**Peroxisomal membrane protein 11A (PEX11A) in Arabidopsis thaliana [Q9FZF1]**

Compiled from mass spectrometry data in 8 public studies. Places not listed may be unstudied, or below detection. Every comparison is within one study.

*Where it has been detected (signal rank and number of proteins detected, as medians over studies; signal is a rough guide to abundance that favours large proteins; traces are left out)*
root	rank 3300 of 7300 (2 studies, 2800 to 3900)
mature pollen	rank 2500 of 3700 (1 study)
seed	rank 4000 of 7800 (1 study)
whole plant	rank 6400 of 10000 (1 study)

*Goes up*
nitrogen starvation vs control with nitrogen, in atg5 knockout, in Arabidopsis thaliana plants: 1.8x (n=4)

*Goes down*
Cvi-0 vs Col-0, imbibed seeds, polysomal fraction, in seeds of Arabidopsis thaliana accession Cvi-0 vs seeds of Arabidopsis thaliana accession Col-0: 2.7x (n=3)

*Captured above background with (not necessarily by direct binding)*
TurboID-ROP6 pull-down vs TurboID-YFP alone, both mock-treated, in streptavidin pull-downs from 7-day-old Arabidopsis thaliana seedlings expressing TurboID-Venus-ROP6 vs streptavidin pull-downs from 7-day-old Arabidopsis thaliana seedlings expressing TurboID-YFP: 6.3x (n=3)